MX2 proximity partners in human U87-MG glioblastoma cells without interferon (TurboID proximity labelling) [1-151 of 303]

MX2 (MxB) is an interferon-inducible dynamin-like GTPase that blocks HIV-1 and herpesviruses after entry by binding their incoming capsids. Here MX2 fused to the biotin ligase TurboID was switched on with doxycycline in U87-MG cells, and biotinylated neighbours were captured on streptavidin. The control line carries a functional T2A self-cleaving site, so TurboID is released from MX2 and labels the cell freely; the test line has a mutated T2A that keeps TurboID attached to MX2. No interferon was added.

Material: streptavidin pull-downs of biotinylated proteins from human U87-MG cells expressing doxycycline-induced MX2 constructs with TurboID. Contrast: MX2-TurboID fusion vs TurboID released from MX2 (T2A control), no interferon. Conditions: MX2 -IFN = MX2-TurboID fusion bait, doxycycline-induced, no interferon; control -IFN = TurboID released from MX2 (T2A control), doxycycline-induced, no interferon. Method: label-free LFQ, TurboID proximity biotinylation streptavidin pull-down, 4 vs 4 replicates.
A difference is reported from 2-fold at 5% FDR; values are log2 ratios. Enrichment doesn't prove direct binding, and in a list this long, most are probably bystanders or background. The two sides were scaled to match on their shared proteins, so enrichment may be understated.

Of 2028 proteins compared, 303 were enriched.

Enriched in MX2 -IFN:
Protein Smaug homolog 2 (SAMD4B): +5.9, 4/4 agree; Transportin-2 (TNPO2): +4.5, 4/4 agree; RANBP2-like and GRIP domain-containing protein 5/6 (RGPD5): +4.5, 4/4 agree; Tripartite motif-containing protein 26 (TRIM26): +4.5, 4/4 agree; Constitutive coactivator of PPAR-gamma-like protein 2 (FAM120C): +4.4, 4/4 agree; Transportin-1 (TNPO1): +4.3, 4/4 agree; Protein Smaug homolog 1 (SAMD4A): +4.3, 4/4 agree; Far upstream element-binding protein 3 (FUBP3): +4.2, 4/4 agree; Importin-4 (IPO4): +4.1, 4/4 agree; Roquin-1 (RC3H1): +3.7, 4/4 agree; Insulin-like growth factor 2 mRNA-binding protein 2 (IGF2BP2): +3.6, 4/4 agree; RNA-binding motif, single-stranded-interacting protein 1 (RBMS1): +3.4, 4/4 agree; E3 ubiquitin-protein ligase TRIM56 (TRIM56): +3.3, 4/4 agree; Cytoplasmic polyadenylation element-binding protein 2 (CPEB2/CPEB3): +3.3, 4/4 agree; E3 ubiquitin ligase TRAF3IP2 (TRAF3IP2): +3.2, 4/4 agree; Protein LSM14 homolog A (LSM14A): +3.2, 4/4 agree; Small ubiquitin-related modifier 1 (SUMO1): +3.2, 4/4 agree; Nucleosome assembly protein 1-like 4 (NAP1L4): +3.1, 4/4 agree; Transcriptional repressor NF-X1 (NFX1): +3.1, 4/4 agree; SCY1-like protein 2 (SCYL2): +3.1, 4/4 agree; Germinal-center associated nuclear protein (MCM3AP): +3.0, 4/4 agree; Importin-8 (IPO8): +3.0, 4/4 agree; Nucleoporin NUP35 (NUP35): +3.0, 4/4 agree; YTH domain-containing family protein 2 (YTHDF2): +2.9, 4/4 agree.
Nucleosome assembly protein 1-like 1 (NAP1L1): +2.9, 4/4 agree; Nucleoporin p58/p45 (NUP58): +2.9, 4/4 agree; RNA-binding protein 47 (RBM47): +2.8, 4/4 agree; Pumilio homolog 2 (PUM2): +2.8, 4/4 agree; CCR4-NOT transcription complex subunit 4 (CNOT4): +2.8, 4/4 agree; Eukaryotic translation initiation factor 4E transporter (EIF4ENIF1): +2.8, 4/4 agree; Granule associated Rac and RHOG effector protein 1 (GARRE1): +2.8, 4/4 agree; Importin-7 (IPO7): +2.7, 4/4 agree; E3 SUMO-protein ligase RanBP2 (RANBP2): +2.7, 4/4 agree; Heterogeneous nuclear ribonucleoprotein H3 (HNRNPH3): +2.7, 4/4 agree; Sequestosome-1 (SQSTM1): +2.7, 4/4 agree; G-rich sequence factor 1 (GRSF1): +2.7, 4/4 agree; YTH domain-containing family protein 1 (YTHDF1): +2.7, 4/4 agree; E3 ubiquitin-protein ligase makorin-2 (MKRN2): +2.7, 4/4 agree; Nuclear pore glycoprotein p62 (NUP62): +2.7, 4/4 agree; Protein transport protein Sec16A (SEC16A): +2.7, 4/4 agree; Double-stranded RNA-binding protein Staufen homolog 1 (STAU1): +2.6, 4/4 agree; E3 ubiquitin-protein ligase TRIM37 (TRIM37): +2.6, 4/4 agree; ATP-dependent RNA helicase DDX3X (DDX3X): +2.6, 4/4 agree; Muscleblind-like protein 1 (MBNL1): +2.6, 4/4 agree; R3H domain-containing protein 1 (R3HDM1): +2.6, 4/4 agree; Terminal uridylyltransferase 7 (TUT7): +2.6, 4/4 agree; Constitutive coactivator of PPAR-gamma-like protein 1 (FAM120A): +2.6, 4/4 agree; Zinc finger CCCH domain-containing protein 7A (ZC3H7A): +2.6, 4/4 agree.
Nucleoporin p54 (NUP54): +2.5, 4/4 agree; CCR4-NOT transcription complex subunit 9 (CNOT9): +2.5, 4/4 agree; Activating signal cointegrator 1 complex subunit 2 (ASCC2): +2.5, 4/4 agree; Protein LSM14 homolog B (LSM14B): +2.5, 4/4 agree; Probable helicase with zinc finger domain (HELZ): +2.5, 4/4 agree; DNA topoisomerase 3-beta-1 (TOP3B): +2.4, 4/4 agree; Selenocysteine insertion sequence-binding protein 2-like (SECISBP2L): +2.4, 4/4 agree; Nonsense-mediated mRNA decay factor SMG7 (SMG7): +2.4, 4/4 agree; Importin-9 (IPO9): +2.4, 4/4 agree; Pumilio homolog 1 (PUM1): +2.4, 4/4 agree; Protein mono-ADP-ribosyltransferase PARP4 (PARP4): +2.4, 4/4 agree; Trichoplein keratin filament-binding protein (TCHP): +2.4, 4/4 agree; Nuclear pore complex protein Nup88 (NUP88): +2.4, 4/4 agree; Protein PRRC2A (PRRC2A): +2.4, 4/4 agree; Importin-5 (IPO5): +2.3, 4/4 agree; Protein PRRC2B (PRRC2B): +2.3, 4/4 agree; SH3KBP1-binding protein 1 (SHKBP1): +2.3, 4/4 agree; Heterogeneous nuclear ribonucleoprotein D-like (HNRNPDL): +2.3, 4/4 agree; mRNA decay activator protein ZFP36L1 (ZFP36L1): +2.3, 4/4 agree; ATP-dependent RNA helicase DHX30 (DHX30): +2.2, 4/4 agree; CCR4-NOT transcription complex subunit 2 (CNOT2): +2.2, 4/4 agree; Putative ATP-dependent RNA helicase DHX57 (DHX57): +2.2, 4/4 agree; Ral GTPase-activating protein subunit beta (RALGAPB): +2.2, 4/4 agree; E3 ubiquitin-protein ligase Praja-2 (PJA2): +2.2, 4/4 agree.
Insulin-like growth factor 2 mRNA-binding protein 3 (IGF2BP3): +2.2, 4/4 agree; Eukaryotic translation initiation factor 4E type 2 (EIF4E2): +2.2, 4/4 agree; E3 ubiquitin-protein ligase RNF114 (RNF114): +2.2, 4/4 agree; Y-box-binding protein 1 (YBX1): +2.2, 4/4 agree; tRNA (34-2'-O)-methyltransferase regulator WDR6 (WDR6): +2.2, 4/4 agree; CCR4-NOT transcription complex subunit 7 (CNOT7): +2.2, 4/4 agree; Protein kinase C iota type (PRKCI): +2.2, 4/4 agree; CCR4-NOT transcription complex subunit 1 (CNOT1): +2.2, 4/4 agree; Cytoplasmic polyadenylation element-binding protein 4 (CPEB4): +2.1, 4/4 agree; YTH domain-containing family protein 3 (YTHDF3): +2.1, 4/4 agree; Melanoma-associated antigen D1 (MAGED1): +2.1, 4/4 agree; Heterogeneous nuclear ribonucleoproteins C1/C2 (HNRNPC): +2.1, 4/4 agree; CUGBP Elav-like family member 1 (CELF1): +2.0, 4/4 agree; Selenocysteine insertion sequence-binding protein 2 (SECISBP2): +2.0, 4/4 agree; Zinc finger CCCH-type antiviral protein 1 (ZC3HAV1): +2.0, 4/4 agree; CCR4-NOT transcription complex subunit 3 (CNOT3): +2.0, 4/4 agree; mRNA export factor RAE1 (RAE1): +2.0, 4/4 agree; Protein FAM193A (FAM193A): +2.0, 4/4 agree; GPN-loop GTPase 1 (GPN1): +2.0, 4/4 agree; Protein phosphatase 1 regulatory subunit 12A (PPP1R12A): +2.0, 4/4 agree; Importin subunit beta-1 (KPNB1): +2.0, 4/4 agree; E3 ubiquitin/ISG15 ligase TRIM25 (TRIM25): +2.0, 4/4 agree; Tudor domain-containing protein 3 (TDRD3): +2.0, 4/4 agree; mRNA export factor GLE1 (GLE1): +2.0, 4/4 agree.
Nuclear pore complex protein Nup98-Nup96 (NUP98): +2.0, 4/4 agree; Centrosomal protein of 85 kDa (CEP85): +2.0, 4/4 agree; Ankyrin repeat and KH domain-containing protein 1 (ANKHD1): +1.9, 4/4 agree; Nuclear pore complex protein Nup214 (NUP214): +1.9, 4/4 agree; ELAV-like protein 1 (ELAVL1): +1.9, 4/4 agree; Interferon-induced GTP-binding protein Mx2 (MX2): +1.9, 4/4 agree; 3'-5' RNA helicase YTHDC2 (YTHDC2): +1.9, 4/4 agree; Phosphatidylinositol 4-phosphate 3-kinase C2 domain-containing subunit alpha (PIK3C2A): +1.9, 4/4 agree; GRB10-interacting GYF protein 2 (GIGYF2): +1.9, 4/4 agree; Erlin-1 (ERLIN1): +1.9, 4/4 agree; Pyruvate carboxylase, mitochondrial (PC): +1.9, 4/4 agree; Arf-GAP domain and FG repeat-containing protein 2 (AGFG2): +1.9, 4/4 agree; 5'-3' exoribonuclease 1 (XRN1): +1.9, 4/4 agree; Propionyl-CoA carboxylase beta chain, mitochondrial (PCCB): +1.9, 4/4 agree; Ubiquitin-associated protein 1 (UBAP1): +1.9, 4/4 agree; Protein PAT1 homolog 1 (PATL1): +1.8, 4/4 agree; Protein PRRC2C (PRRC2C): +1.8, 4/4 agree; Polyadenylate-binding protein 4 (PABPC4): +1.8, 4/4 agree; Nuclear factor of activated T-cells, cytoplasmic 2 (NFATC2): +1.8, 4/4 agree; Very long chain fatty acid elongase 5 (ELOVL5): +1.8, 4/4 agree; Non-selective voltage-gated ion channel VDAC1 (VDAC1): +1.7, 4/4 agree; Protein diaphanous homolog 3 (DIAPH3): +1.7, 4/4 agree; Zinc finger ZZ-type and EF-hand domain-containing protein 1 (ZZEF1): +1.7, 4/4 agree.

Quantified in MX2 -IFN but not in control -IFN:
RNA-binding motif, single-stranded-interacting protein 3 (RBMS3): 4/4 replicates; SUMO-conjugating enzyme UBC9 (UBE2I): 4/4 replicates; Protein bicaudal C homolog 1 (BICC1): 4/4 replicates; E3 ubiquitin-protein ligase MIB1 (MIB1): 4/4 replicates; GRB10-interacting GYF protein 1 (GIGYF1): 4/4 replicates; Protein mono-ADP-ribosyltransferase PARP12 (PARP12): 4/4 replicates; DAZ-associated protein 1 (DAZAP1): 4/4 replicates; Proteasome subunit alpha type-7 (PSMA7): 4/4 replicates; Centriolar satellite-associated tubulin polyglutamylase complex regulator 1 (CSTPP1): 4/4 replicates; Ras-related protein Rab-5A (RAB5A): 4/4 replicates; Meiosis regulator and mRNA stability factor 1 (MARF1): 4/4 replicates.
Calmodulin-regulated spectrin-associated protein 1 (CAMSAP1): 4/4 replicates; Mastermind-like protein 1 (MAML1): 4/4 replicates; Protein FAM98A (FAM98A): 4/4 replicates; R3H domain-containing protein 2 (R3HDM2): 4/4 replicates; RNA-binding motif, single-stranded-interacting protein 2 (RBMS2): 4/4 replicates; Tubulin alpha-1A chain (TUBA1A/TUBA3D/TUBA3C/…): 4/4 replicates; Neuron navigator 1 (NAV1): 4/4 replicates; RAC-alpha serine/threonine-protein kinase (AKT1): 4/4 replicates; Small ribosomal subunit protein uS15 (RPS13): 4/4 replicates; Zinc finger CCHC domain-containing protein 2 (ZCCHC2): 4/4 replicates; Gamma-soluble NSF attachment protein (NAPG): 4/4 replicates.
Cytospin-B (SPECC1): 4/4 replicates; PAN2-PAN3 deadenylation complex catalytic subunit PAN2 (PAN2): 4/4 replicates; Microtubule cross-linking factor 2 (MTCL2): 4/4 replicates; Protein fantom (RPGRIP1L): 4/4 replicates; Proteasome subunit alpha type-3 (PSMA3): 4/4 replicates; Trinucleotide repeat-containing gene 6C protein (TNRC6C): 4/4 replicates; CDP-diacylglycerol--inositol 3-phosphatidyltransferase (CDIPT): 4/4 replicates; Protein argonaute-1 (AGO1): 4/4 replicates; KN motif and ankyrin repeat domain-containing protein 1 (KANK1): 4/4 replicates; Rho family-interacting cell polarization regulator 1 (RIPOR1): 4/4 replicates.

Many of the enriched proteins fall into two groups. One is nuclear transport machinery: the FG-repeat nucleoporins NUP35 and NUP58, the RANBP2-like protein RGPD5, and the transport receptors TNPO1, TNPO2, IPO4 and IPO8. The other is cytoplasmic RNA-granule proteins such as SAMD4A, SAMD4B, LSM14A, YTHDF2 and CPEB2. Because the comparison is against freely diffusing TurboID, enrichment reflects proximity to MX2 rather than direct binding.